110675610 – Retrotransposon gag domain-containing protein in Aedes aegypti [A0A6I8TTK3]

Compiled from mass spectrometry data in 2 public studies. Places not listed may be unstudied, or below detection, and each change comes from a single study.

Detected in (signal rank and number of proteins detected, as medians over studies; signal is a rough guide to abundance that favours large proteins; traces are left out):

  larva  #400 of 860 (1 study)
  testis (Aedes aegypti with Wolbachia pipientis)  #1100 of 2400 (1 study)

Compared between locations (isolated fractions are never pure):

  Aedes aegypti | early embryo vs testis | quantified only in testis (n=3)